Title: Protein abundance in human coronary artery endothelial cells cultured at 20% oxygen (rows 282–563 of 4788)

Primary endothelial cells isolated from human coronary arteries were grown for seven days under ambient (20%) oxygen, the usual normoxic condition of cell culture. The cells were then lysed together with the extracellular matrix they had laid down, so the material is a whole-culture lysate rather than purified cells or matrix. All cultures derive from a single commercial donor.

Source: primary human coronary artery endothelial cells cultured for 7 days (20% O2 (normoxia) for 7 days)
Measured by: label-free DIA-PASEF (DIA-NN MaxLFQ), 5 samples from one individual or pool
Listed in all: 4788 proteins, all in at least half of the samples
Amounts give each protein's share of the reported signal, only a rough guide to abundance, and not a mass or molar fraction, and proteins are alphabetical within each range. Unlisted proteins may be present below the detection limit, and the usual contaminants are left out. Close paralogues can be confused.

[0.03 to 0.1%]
ACAT1
ACLY
ACTA2/ACTG2/ACTA1
ACTN4
ACTR3
ADSS2
AHCY
AK1
AK2
AKAP12
AKR1C4/AKR1C3/AKR1C1
ALDH2
ANP32A
ANP32B
ANPEP
ANXA3
AP2S1
APMAP
APRT
ARCN1
ARHGAP18
ARHGDIB
ARL6IP5
ARPC1B
ARPC5
ATP1A1
ATP5F1C
ATP5MF
ATP5MG
ATP5PD
ATP5PO
BANF1
BASP1
BAX
BCAP31
BSG
C1QBP
CALD1
CAPN1
CAPN2
CAPZA1
CAPZB
CAVIN2
CCT7
CLTCL1/CLTC
CMPK1
CNN2
CNN3
COL18A1
COPA
COPG1
CORO1B
COTL1
COX4I1
CSDE1
CSRP1
CSTB
CTNNA1
CTNND1
CTSZ
CYB5R3
CYCS
DDOST
DDX1
DDX39A/DDX39B
DDX39B
DDX3X/DDX3Y
DDX5
DHX9
DPYSL3
DSTN
DYNC1H1
ECHS1
EHD2
EIF2S3/EIF2S3B
EIF3A
EIF4A3
EIF6
ELOC
ENG
EPPK1/PLEC
EPRS1
ERP29
ERP44
EWSR1
EZR
FABP4
FARSA
FASN
FAU
FBL
FBLIM1
FERMT3
FIS1
FKBP10
FKBP9
FLNC
GART
GLO1
GLUD1
GNB1
GNB2
GNG12
GOT2
GPX1
GSN
H2AC20/H2AC18
H2BC26
H3-7
HADHA
HADHB
HDLBP
HEXB
HIBADH
HK1
HMGB1
HNRNPA3
HNRNPAB
HNRNPH2
HNRNPL
HNRNPR
HSD17B12
HSPA1L
HSPA4
HYOU1
ILF2
ILF3
IQGAP1
ITGA2
KCTD12
KIF5B
KPNB1
KRT7
LAMP1
LASP1
LGALS3
LMAN1
LMNB1
LRPPRC
LRRC59
MANF
MAP1B
MAP4
MAT2A
MDH1
MMP14
MT-CO2
MYO1C
NACA
NAP1L4
NME1
NNMT
NRAS/KRAS
NT5E
NUCKS1
NUDC
NUTF2
PA2G4
PABPC1
PAFAH1B2
PCBP2
PCBP3/PCBP1/PCBP2
PCMT1
PDCD6IP
PDLIM5
PFKL
PFKP
PGLS
PHB2
PLIN3
PODXL
PPA1
PPP2CB/PPP2CA
PPP2R1A
PRCP
PRDX3
PRDX4
PRDX5
PRKCSH
PRMT1
PRXL2A
PSMA2
PSMA4
PSMA5
PSMA6
PSMA7
PSMB1
PSMB2
PSMB4
PSMB5
PSMB7
PSMD11
PSMD12
PSMD13
PSMD14
PSME1
PTMS
PXN
PYGB
RAB10
RAB7A
RAC2
RAD23B
RDX
REXO2
RPL15
RPL28
RPL32
RPL36
RPL36A/RPL36AL
RPL38
RPL9
RPN2
RPS12
RPS15
RPS27/RPS27L
RPS29
RPS4X
RRBP1
RUVBL1
RUVBL2
S100A10
S100A16
SCP2
SEC22B
SEC23A
SEC31A
SERPINB6
SERPINB9
SET
SF1
SFPQ
SHMT2
SNCA
SND1
SNRPD2
SNRPD3
SNRPE
SNRPN
SOD1
SPARC
SPTBN1
SRM
SRPX
SRSF1
SRSF3
SSB
SSR1
ST13
STIP1
STMN1
STOM
STOML2
SURF4
SYNCRIP
TAGLN
TCP1
THBS1
TMA7
TMED10
TMED9
TMEM109
TMSB10
TPD52L2
TPP1
TPT1
TRIM28
TUBB3
TUBB4B/TUBB2A
TXNDC17
U2AF1
UBE2I
UBE2N
UBE2V1/UBE2V2
VAPA
VASP
VAT1
VDAC3
XRCC6
YWHAH
YWHAQ
ZYX